Title: HCG2002594, isoform CRA_c (SEPT5), Homo sapiens

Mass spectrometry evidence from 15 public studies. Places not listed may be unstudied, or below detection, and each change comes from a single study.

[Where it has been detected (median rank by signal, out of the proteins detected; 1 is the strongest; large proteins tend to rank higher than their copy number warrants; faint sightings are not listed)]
- premotor cortex | #140 of 3700 (1 study)
- prefrontal cortex | #210 of 5100 (2 studies, 160 to 260)
- retina | #880 of 2100 (1 study)
- CHME3 cells | #1400 of 3800 (1 study)
- Hs 578T cells | #2500 of 5800 (1 study)
- breast tumor | #2900 of 6700 (1 study)
- kidney tubular epithelial cells | #4000 of 9200 (1 study)
- urothelial cells | #3600 of 7500 (1 study)
- urothelial cells (Homo sapiens with BK polyomavirus) | #3800 of 7500 (1 study)
- ARPE-19 cells | #4100 of 8300 (1 study)
- iPSC-derived microglia | #3700 of 6500 (1 study)
- osteosarcoma cells | #5000 of 7100 (1 study)
- MCF7 cells | #5700 of 8600 (1 study)

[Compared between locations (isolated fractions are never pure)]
- subacromial bursa vs supraspinatus tendon [Homo sapiens]: 1.7× lower (n=7)

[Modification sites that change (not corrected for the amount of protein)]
- S280 phosphorylation (C9JM82): DYRK1A(WT)-SFB overexpression vs parental [human RPE-1 retinal pigment epithelial cells]: 5× higher (n=4)
- S280 phosphorylation (C9JM82): kinase-dead DYRK1A(K188R)-SFB vs wild-type DYRK1A-SFB overexpression [human RPE-1 retinal pigment epithelial cells]: 6× lower (n=4)